Title: SNRNP200 Small nuclear ribonucleoprotein U5 subunit 200 in Bos taurus

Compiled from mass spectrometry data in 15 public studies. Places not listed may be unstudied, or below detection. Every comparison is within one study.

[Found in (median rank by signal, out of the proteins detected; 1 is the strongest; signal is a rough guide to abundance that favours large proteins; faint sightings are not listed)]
  peripheral blood lymphocytes; #110 of 1900 (1 study)
  arcuate nucleus; #260 of 4300 (1 study)
  MDBK cells; #250 of 3100 (1 study)
  rumen epithelium; #290 of 3000 (1 study)
  MDBK cells (Bos taurus with Caprine alphaherpesvirus 1); #330 of 3100 (1 study)
  anterior pituitary; #430 of 3800 (1 study)
  blastocyst; #350 of 2200 (2 studies, 290 to 420)
  kidney; #780 of 5200 (1 study)
  testis; #1000 of 4400 (1 study)
  endometrial epithelial cells; #700 of 1700 (1 study)
  myoblasts; #1400 of 4800 (1 study)
  granulosa cells; #1400 of 4100 (1 study)
  corpus luteum; #1000 of 1700 (1 study)
  cumulus cells; #1400 of 2100 (1 study)

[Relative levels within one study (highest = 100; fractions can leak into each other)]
  blastocyst 100, 8-12 cell embryo 17

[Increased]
  pools of 4 in vivo-developed embryos from Holstein donor cows | blastocyst vs 8-12 cell stage | 14-fold (n=4)